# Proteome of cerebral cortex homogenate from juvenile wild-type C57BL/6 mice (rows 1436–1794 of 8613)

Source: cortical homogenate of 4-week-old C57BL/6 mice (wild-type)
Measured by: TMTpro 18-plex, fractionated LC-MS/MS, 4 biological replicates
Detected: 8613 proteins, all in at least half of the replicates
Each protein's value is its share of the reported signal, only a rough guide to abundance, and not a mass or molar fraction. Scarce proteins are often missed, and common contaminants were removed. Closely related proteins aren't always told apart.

gene name,name,share (ppm)
Prmt8,Protein arginine N-methyltransferase 8,190
Ndufb6,NADH dehydrogenase [ubiquinone] 1 beta subcomplex subunit 6,190
Iscu,Iron-sulfur cluster assembly enzyme ISCU,190
Dhx30,ATP-dependent RNA helicase DHX30,190
Rps11,Small ribosomal subunit protein uS17,190
Lactb,"Serine beta-lactamase-like protein LACTB, mitochondrial",190
Arhgef12,Rho guanine nucleotide exchange factor 12,190
Slc2a3,"Solute carrier family 2, facilitated glucose transporter member 3",190
Nfs1,Cysteine desulfurase,190
Suclg1,"Succinate--CoA ligase [ADP/GDP-forming] subunit alpha, mitochondrial",190
Tmem132b,Transmembrane protein 132B,190
Tenm1,Teneurin-1,190
Clu,Clusterin,190
Vac14,Protein VAC14 homolog,190
Hnrnpc,Heterogeneous nuclear ribonucleoproteins C1/C2,190
Eif2s2,Eukaryotic translation initiation factor 2 subunit 2,190
Heatr5b,HEAT repeat-containing protein 5B,190
Camkk2,Calcium/calmodulin-dependent protein kinase kinase 2,190
Rpl6,Large ribosomal subunit protein eL6,180
Gmds,"GDP-mannose 4,6 dehydratase",180
Wdr37,WD repeat-containing protein 37,180
Mff,Mitochondrial fission factor,180
Tcerg1,Transcription elongation regulator 1,180
Slc32a1,Vesicular inhibitory amino acid transporter,180
Gna13,Guanine nucleotide-binding protein subunit alpha-13,180
Znf638,Zinc finger protein 638,180
Pcyt2,Ethanolamine-phosphate cytidylyltransferase,180
Hist2h2aa1/H2ac20,Histone H2A type 2-A,180
Psmb5,Proteasome subunit beta type-5,180
Prrt3,Proline-rich transmembrane protein 3,180
Bsg,Basigin,180
Auh,"Methylglutaconyl-CoA hydratase, mitochondrial",180
C1qbp,"Complement component 1 Q subcomponent-binding protein, mitochondrial",180
Hras,GTPase HRas,180
Rps6ka2,Ribosomal protein S6 kinase alpha-2,180
Ksr1,Kinase suppressor of Ras 1,180
Snx1,Sorting nexin-1,180
Ubxn6,UBX domain-containing protein 6,180
Cab39,Calcium-binding protein 39,180
Cacna2d2,Voltage-dependent calcium channel subunit alpha-2/delta-2,180
Ogfr,Opioid growth factor receptor,180
Ube2k,Ubiquitin-conjugating enzyme E2 K,180
Spr,Sepiapterin reductase,180
Rogdi,Protein rogdi homolog,180
Nap1l4,Nucleosome assembly protein 1-like 4,180
Ddt,D-dopachrome decarboxylase,180
Raph1,Ras association (RalGDS/AF-6) and pleckstrin homology domains 1,180
Rps18-ps5,,180
Gpx1,Glutathione peroxidase 1,180
Ptprn2,Receptor-type tyrosine-protein phosphatase N2,180
Dlgap4,Disks large-associated protein 4,180
Ddost,Dolichyl-diphosphooligosaccharide--protein glycosyltransferase 48 kDa subunit,180
Pip4k2b,Phosphatidylinositol 5-phosphate 4-kinase type-2 beta,180
Fbxl16,F-box/LRR-repeat protein 16,180
Akap9,A-kinase anchor protein 9,180
Lgals1,Galectin-1,180
Zc2hc1a,Zinc finger C2HC domain-containing protein 1A,180
Fmnl2,Formin-like protein 2,180
Mcu,"Calcium uniporter protein, mitochondrial",180
Cntn2,Contactin-2,180
Myl12b,Myosin regulatory light chain 12B,180
Hnrnpul1,Heterogeneous nuclear ribonucleoprotein U-like protein 1,180
Trim3,Tripartite motif-containing protein 3,180
Pik3c3,Phosphatidylinositol 3-kinase catalytic subunit type 3,180
Apmap,Adipocyte plasma membrane-associated protein,180
Atp9a,Phospholipid-transporting ATPase,180
Atp5mk,"ATP synthase F(0) complex subunit k, mitochondrial",180
Acsl4,Long-chain-fatty-acid--CoA ligase 4,180
Gja1,Gap junction alpha-1 protein,180
Csrp1,Cysteine and glycine-rich protein 1,180
Lypla2,Acyl-protein thioesterase 2,180
Rpl27,Large ribosomal subunit protein eL27,180
Kiaa1549,UPF0606 protein KIAA1549,180
Ago2,Protein argonaute-2,180
Nup98,Nuclear pore complex protein Nup98-Nup96,180
Slc25a25,Mitochondrial adenyl nucleotide antiporter SLC25A25,180
Ggt7,Glutathione hydrolase 7,180
Ndufa5,NADH dehydrogenase [ubiquinone] 1 alpha subcomplex subunit 5,180
Rasal2,RAS protein activator like 2,180
Map2k4,Dual specificity mitogen-activated protein kinase kinase 4,180
Rnh1,Ribonuclease inhibitor,180
Dbnl,Drebrin-like protein,180
Tmem65,Transmembrane protein 65,180
Mtmr1,Phosphatidylinositol-3-phosphate phosphatase MTMR1,180
Eif2s3x,"Eukaryotic translation initiation factor 2 subunit 3, X-linked",180
Pakap,PALM2-AKAP2 fusion protein,180
Arpc5,Actin-related protein 2/3 complex subunit 5,180
Mast1,Microtubule-associated serine/threonine-protein kinase 1,180
Atrx,Transcriptional regulator ATRX,180
Clstn1,Calsyntenin-1,180
Adgrb3,Adhesion G protein-coupled receptor B3,180
Pin1,Peptidyl-prolyl cis-trans isomerase NIMA-interacting 1,180
Hook3,Protein Hook homolog 3,180
Dhx29,ATP-dependent RNA helicase DHX29,180
Nudcd3,NudC domain-containing protein 3,180
Arhgef11,Rho guanine nucleotide exchange factor 11,180
Arpp19,cAMP-regulated phosphoprotein 19,180
Ocrl,Inositol polyphosphate 5-phosphatase OCRL,180
Sik3,Serine/threonine-protein kinase SIK3,180
Vps4a,Vacuolar protein sorting-associated protein 4A,180
Hepacam,Hepatic and glial cell adhesion molecule,180
Stt3b,Dolichyl-diphosphooligosaccharide--protein glycosyltransferase subunit STT3B,180
Cacnb4,Voltage-dependent L-type calcium channel subunit beta-4,180
Atcay,Caytaxin,180
Agpat3,1-acyl-sn-glycerol-3-phosphate acyltransferase gamma,180
Arhgap23,Rho GTPase-activating protein 23,180
Grm7,Metabotropic glutamate receptor 7,180
Hsd17b10,3-hydroxyacyl-CoA dehydrogenase type-2,180
Kiaa0513,Uncharacterized protein KIAA0513,180
Eif4a3,Eukaryotic initiation factor 4A-III,180
Usp8,Ubiquitin carboxyl-terminal hydrolase 8,180
Rasa3,Ras GTPase-activating protein 3,180
Slc24a2,Sodium/potassium/calcium exchanger 2,180
Son,Protein SON,180
Ran,GTP-binding nuclear protein Ran,180
Ppp1r1a,Protein phosphatase 1 regulatory subunit 1A,180
Polr2a,DNA-directed RNA polymerase II subunit RPB1,180
Plekha5,"Pleckstrin homology domain containing, family A member 5",180
Coro2a,Coronin,180
Psmd14,26S proteasome non-ATPase regulatory subunit 14,180
Lyst,Lysosomal-trafficking regulator,180
Ppp6r3,Serine/threonine-protein phosphatase 6 regulatory subunit 3,180
Magi1,"Membrane-associated guanylate kinase, WW and PDZ domain-containing protein 1",180
Flii,Protein flightless-1 homolog,180
Rdx,Radixin,180
Gpc1,Glypican-1,180
Hmgcs1,"Hydroxymethylglutaryl-CoA synthase, cytoplasmic",180
Psat1,Phosphoserine aminotransferase,180
Kidins220,Kinase D-interacting substrate of 220 kDa,180
Xpo5,Exportin-5,170
Trnt1,"CCA tRNA nucleotidyltransferase 1, mitochondrial",170
Dynlrb1,Dynein light chain roadblock-type 1,170
Phyhip,Phytanoyl-CoA hydroxylase-interacting protein,170
Shroom2,Protein Shroom2,170
Tmx3,Protein disulfide-isomerase TMX3,170
Ccdc93,Coiled-coil domain-containing protein 93,170
Sh3kbp1,SH3 domain-containing kinase-binding protein 1,170
Tbcd,Tubulin-specific chaperone D,170
Lama5,Laminin subunit alpha-5,170
Gtpbp1,GTP-binding protein 1,170
Rpl18a,Large ribosomal subunit protein eL20,170
Pcdh9,Protocadherin 9,170
Epn2,Epsin-2,170
Cpd,Carboxypeptidase D,170
Mapk3,Mitogen-activated protein kinase 3,170
Atad1,Outer mitochondrial transmembrane helix translocase,170
Ndufb11,"NADH dehydrogenase [ubiquinone] 1 beta subcomplex subunit 11, mitochondrial",170
Armc8,Armadillo repeat-containing protein 8,170
Scfd1,Sec1 family domain-containing protein 1,170
Sos1,Son of sevenless homolog 1,170
Mtarc2,Mitochondrial amidoxime reducing component 2,170
Grip1,Glutamate receptor-interacting protein 1,170
Ube3c,Ubiquitin-protein ligase E3C,170
Tsg101,Tumor susceptibility gene 101 protein,170
Rpl23,Large ribosomal subunit protein uL14,170
Rangap1,Ran GTPase-activating protein 1,170
Cops2,COP9 signalosome complex subunit 2,170
Arid1a,AT-rich interactive domain-containing protein 1A,170
Tiam1,Rho guanine nucleotide exchange factor TIAM1,170
Eml1,Echinoderm microtubule-associated protein-like 1,170
Clta,Clathrin light chain,170
Rcn2,Reticulocalbin-2,170
Dhrs1,Dehydrogenase/reductase SDR family member 1,170
Eef1b,Elongation factor 1-beta,170
Asap2,"ArfGAP with SH3 domain, ankyrin repeat and PH domain 2",170
Ociad1,OCIA domain-containing protein 1,170
Ctnnbl1,Beta-catenin-like protein 1,170
Sltm,SAFB-like transcription modulator,170
Dip2a,Disco-interacting protein 2 homolog A,170
Rps13,Small ribosomal subunit protein uS15,170
Efl1,Elongation factor-like GTPase 1,170
Pacsin2,Protein kinase C and casein kinase substrate in neurons protein 2,170
Acox1,Peroxisomal acyl-coenzyme A oxidase 1,170
Rhob,Rho-related GTP-binding protein RhoB,170
Rpl10/Rpl10l,Large ribosomal subunit protein uL16,170
Dnm2,Dynamin-2,170
Psd,PH and SEC7 domain-containing protein 1,170
Lama2,Laminin subunit alpha-2,170
Map1s,Microtubule-associated protein 1S,170
Strn3,Striatin-3,170
Cpt1a,"Carnitine O-palmitoyltransferase 1, liver isoform",170
Nav3,Neuron navigator 3,170
Dnajc11,DnaJ homolog subfamily C member 11,170
Vps52,Vacuolar protein sorting-associated protein 52 homolog,170
Nup205,Nucleoporin 205,170
Trrap,Transformation/transcription domain-associated protein,170
Cdh10,Cadherin-10,170
Uqcrh,"Cytochrome b-c1 complex subunit 6, mitochondrial",170
Srr,Serine racemase,170
Chchd6,MICOS complex subunit Mic25,170
Ndufa6,NADH dehydrogenase [ubiquinone] 1 alpha subcomplex subunit 6,170
Mat2a,S-adenosylmethionine synthase isoform type-2,170
Begain,Brain-enriched guanylate kinase-associated protein,170
Lancl1,Glutathione S-transferase LANCL1,170
Exoc5,Exocyst complex component 5,170
Necap1,Adaptin ear-binding coat-associated protein 1,170
Prkcsh,Glucosidase 2 subunit beta,170
Tmx2,Thioredoxin-related transmembrane protein 2,170
Ppa2,"Inorganic pyrophosphatase 2, mitochondrial",170
Pgm3,Phosphoacetylglucosamine mutase,170
Eri3,ERI1 exoribonuclease 3,170
Slc17a6,Vesicular glutamate transporter 2,170
Mapre1,Microtubule-associated protein RP/EB family member 1,170
Fth1,Ferritin heavy chain,170
Numbl,Numb-like protein,170
Nt5c3a,Cytosolic 5'-nucleotidase 3A,170
Sub1,Activated RNA polymerase II transcriptional coactivator p15,170
Rims2,Regulating synaptic membrane exocytosis protein 2,170
Rap1b,Ras-related protein Rap-1b,170
Pitpnc1,Cytoplasmic phosphatidylinositol transfer protein 1,170
Eif5a,Eukaryotic translation initiation factor 5A-1,170
Cox6c,Cytochrome c oxidase subunit 6C,170
Tomm40,Mitochondrial import receptor subunit TOM40 homolog,170
Gsr,"Glutathione reductase, mitochondrial",170
Cmtr1,Cap-specific mRNA (nucleoside-2'-O-)-methyltransferase 1,170
Nptx1,Neuronal pentraxin-1,170
Eps15,Epidermal growth factor receptor substrate 15,170
Decr1,"2,4-dienoyl-CoA reductase [(3E)-enoyl-CoA-producing], mitochondrial",170
Pvalb,Parvalbumin alpha,170
Gabrb2,Gamma-aminobutyric acid receptor subunit beta-2,170
Lcp1,Plastin-2,170
Apeh,Acylamino-acid-releasing enzyme,170
Ndufb9,NADH dehydrogenase [ubiquinone] 1 beta subcomplex subunit 9,170
Mat2b,Methionine adenosyltransferase 2 subunit beta,170
Gfm1,"Elongation factor G, mitochondrial",170
Kif5a,Kinesin heavy chain isoform 5A,170
Cdh11,Cadherin-11,170
Cnrip1,CB1 cannabinoid receptor-interacting protein 1,170
Cpeb3,Cytoplasmic polyadenylation element-binding protein 3,160
Gss,Glutathione synthetase,160
Nap1l1,Nucleosome assembly protein 1-like 1,160
Trpv2,Transient receptor potential cation channel subfamily V member 2,160
Cul4a,Cullin-4A,160
Hexb,Beta-hexosaminidase subunit beta,160
Mogs,Mannosyl-oligosaccharide glucosidase,160
Acat2,"Acetyl-CoA acetyltransferase, cytosolic",160
Rps24,Small ribosomal subunit protein eS24,160
Pmpcb,Mitochondrial-processing peptidase subunit beta,160
Scyl2,SCY1-like protein 2,160
Psma7,Proteasome subunit alpha type-7,160
Trappc10,Trafficking protein particle complex subunit 10,160
Gria3,Glutamate receptor,160
RTRAF,"RNA transcription, translation and transport factor protein",160
Shc3,SHC-transforming protein 3,160
Hnrnpa0,Heterogeneous nuclear ribonucleoprotein A0,160
Epm2aip1,EPM2A-interacting protein 1,160
Crk,Adapter molecule crk,160
Sgsm1,Small G protein signaling modulator 1,160
Evl,Ena/VASP-like protein,160
Pde1a,"Dual specificity calcium/calmodulin-dependent 3',5'-cyclic nucleotide phosphodiesterase 1A",160
Dbt,"Lipoamide acyltransferase component of branched-chain alpha-keto acid dehydrogenase complex, mitochondrial",160
Asns,Asparagine synthetase [glutamine-hydrolyzing],160
Atp6v1g2,V-type proton ATPase subunit G 2,160
Dock10,Dedicator of cytokinesis protein 10,160
Ankfy1,Rabankyrin-5,160
Hsdl2,Hydroxysteroid dehydrogenase-like protein 2,160
Sec24c,"SEC24 homolog C, COPII coat complex component",160
Fech,"Ferrochelatase, mitochondrial",160
Jcad,Junctional cadherin 5-associated protein,160
Wnk1,Serine/threonine-protein kinase WNK1,160
Lcmt1,Leucine carboxyl methyltransferase 1,160
Ablim2,Actin-binding LIM protein 2,160
Ndufs3,"NADH dehydrogenase [ubiquinone] iron-sulfur protein 3, mitochondrial",160
Stk39,STE20/SPS1-related proline-alanine-rich protein kinase,160
Evi5l,Ecotropic viral integration site 5 like,160
Sipa1l3,Signal-induced proliferation-associated 1-like protein 3,160
Carmil1,F-actin-uncapping protein LRRC16A,160
Reep2,Receptor expression-enhancing protein 2,160
Gaa,Lysosomal alpha-glucosidase,160
Rmdn3,Regulator of microtubule dynamics protein 3,160
Snph,Syntaphilin,160
Map3k5,Mitogen-activated protein kinase kinase kinase 5,160
Rps8,Small ribosomal subunit protein eS8,160
Tnpo3,Transportin-3,160
Hmgcl,"Hydroxymethylglutaryl-CoA lyase, mitochondrial",160
Pck2,"Phosphoenolpyruvate carboxykinase [GTP], mitochondrial",160
Pak2,Serine/threonine-protein kinase PAK 2,160
U2af2,Splicing factor U2AF 65 kDa subunit,160
Picalm,Phosphatidylinositol-binding clathrin assembly protein,160
Kgd4,Alpha-ketoglutarate dehydrogenase component 4,160
Adgrb2,Adhesion G protein-coupled receptor B2,160
Cpne4,Copine-4,160
Pcdh7,Protocadherin 7,160
Ndufa7,NADH dehydrogenase [ubiquinone] 1 alpha subcomplex subunit 7,160
Gnal,Guanine nucleotide-binding protein G(olf) subunit alpha,160
Uqcrb,Cytochrome b-c1 complex subunit 7,160
Cspg4,Chondroitin sulfate proteoglycan 4,160
Nlgn2,Neuroligin-2,160
Pepd,Xaa-Pro dipeptidase,160
Mccc2,"Methylcrotonoyl-CoA carboxylase beta chain, mitochondrial",160
Csnk1d,Casein kinase I isoform delta,160
Ensa,Alpha-endosulfine,160
Cul9,Cullin-9,160
Fdps,Farnesyl pyrophosphate synthase,160
Fdxr,"NADPH:adrenodoxin oxidoreductase, mitochondrial",160
Gbf1,Golgi-specific brefeldin A-resistance guanine nucleotide exchange factor 1,160
Jup,Junction plakoglobin,160
Sult4a1,Sulfotransferase 4A1,160
Atp8a2,Phospholipid-transporting ATPase IB,160
Cox7a2,"Cytochrome c oxidase subunit 7A2, mitochondrial",160
Hpx,Hemopexin,160
Myo9a,Unconventional myosin-IXa,160
Ppp6c,Serine/threonine-protein phosphatase 6 catalytic subunit,160
Smu1,WD40 repeat-containing protein SMU1,160
Dctn4,Dynactin subunit 4,160
Celsr2,Cadherin EGF LAG seven-pass G-type receptor 2,160
Uqcrq,Cytochrome b-c1 complex subunit 8,160
Pnpt1,"Polyribonucleotide nucleotidyltransferase 1, mitochondrial",160
Ap2s1,AP-2 complex subunit sigma,160
Rplp0,Large ribosomal subunit protein uL10,160
Avl9,Late secretory pathway protein AVL9 homolog,160
Enah,Protein enabled homolog,160
Spg7,Mitochondrial inner membrane m-AAA protease component paraplegin,160
Sarm1,NAD(+) hydrolase SARM1,160
Prmt1,Protein arginine N-methyltransferase 1,160
Anpep,Aminopeptidase N,160
Snx6,Sorting nexin-6,160
Snx2,Sorting nexin-2,160
Sec14l2,SEC14-like protein 2,160
Rbm25,RNA-binding protein 25,160
Septin4,Septin-4,160
Strip1,Striatin-interacting protein 1,160
Sec22b,Vesicle-trafficking protein SEC22b,160
Lrrfip1,Leucine-rich repeat flightless-interacting protein 1,160
Ephx1,Epoxide hydrolase 1,160
Txnl1,Thioredoxin-like protein 1,160
Tubb4a,Tubulin beta-4A chain,160
Prps2,Ribose-phosphate pyrophosphokinase 2,160
Ccar1,Cell division cycle and apoptosis regulator protein 1,160
Prpf19,Pre-mRNA-processing factor 19,160
Esyt1,Extended synaptotagmin-1,160
Mccc1,"Methylcrotonoyl-CoA carboxylase subunit alpha, mitochondrial",160
Erp44,Endoplasmic reticulum resident protein 44,160
Pnn,Pinin,150
Nploc4,Nuclear protein localization protein 4 homolog,150
Dync1i2,Cytoplasmic dynein 1 intermediate chain 2,150
Katnb1,Katanin p80 WD40 repeat-containing subunit B1,150
Pdap1,28 kDa heat- and acid-stable phosphoprotein,150
Rps12,Small ribosomal subunit protein eS12,150
Dis3l2,DIS3-like exonuclease 2,150
Glo1,Lactoylglutathione lyase,150
Adcy1,Adenylate cyclase type 1,150
Rhoa,Transforming protein RhoA,150
Armc6,Armadillo repeat-containing protein 6,150
Rnf123,E3 ubiquitin-protein ligase RNF123,150
Faah,Fatty-acid amide hydrolase 1,150
Fsd1l,FSD1-like protein,150
Ak2,"Adenylate kinase 2, mitochondrial",150
Sh3glb2,Endophilin-B2,150
Tfam,"Transcription factor A, mitochondrial",150
Pik3r1,Phosphatidylinositol 3-kinase regulatory subunit alpha,150
Gorasp2,Golgi reassembly-stacking protein 2,150
Cyth2,Cytohesin-2,150
Srp68,Signal recognition particle subunit SRP68,150
Hspe1,"10 kDa heat shock protein, mitochondrial",150
Vbp1,Prefoldin subunit 3,150
Exoc6b,Exocyst complex component 6B,150
Itga6,Integrin alpha-6,150
Dgki,Diacylglycerol kinase iota,150